**LOC100857032 Cold shock protein 2 in Zea mays**

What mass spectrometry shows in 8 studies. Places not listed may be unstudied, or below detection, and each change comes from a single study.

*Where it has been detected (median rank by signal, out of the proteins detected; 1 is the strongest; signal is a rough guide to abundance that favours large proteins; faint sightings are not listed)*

root  rank 83 of 1000 (4 studies, 34 to 360)
root (Zea mays with Herbaspirillum seropedicae)  rank 240 of 1000 (1 study)
leaf  rank 320 of 1400 (2 studies, 180 to 460)
leaf (Zea mays with Bipolaris maydis)  rank 470 of 680 (1 study)
callus  rank 910 of 1400 (1 study)

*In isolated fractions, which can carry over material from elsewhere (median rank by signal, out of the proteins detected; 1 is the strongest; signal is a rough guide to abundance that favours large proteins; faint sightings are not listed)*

leaf, depleted of abundant proteins  rank 550 of 2100 (1 study)

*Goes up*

callus induced from immature embryo (one month) vs immature embryo — callus induced in culture from immature zygotic embryos of maize Tuxpeño VS-535 vs immature zygotic embryos of maize Tuxpeño VS-535 — quantified only in Callus from immature (n=3)
callus induced from mature embryo (one month) vs mature embryo — callus induced in culture from mature zygotic embryos of maize Tuxpeño VS-535 vs mature zygotic embryos of maize Tuxpeño VS-535 — quantified only in Callus from mature (n=3)
low nitrogen (10% N) vs high nitrogen (100% N) — leaves of popcorn inbred line P2 (high nitrogen use efficiency) at V6 stage — 1.7-fold (n=3)

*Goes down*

Herbaspirillum seropedicae HRC54 inoculation vs uninoculated — roots of maize seedlings (var. Dekalb 7815) grown in CaCl2 solution — 3.5-fold (n=3)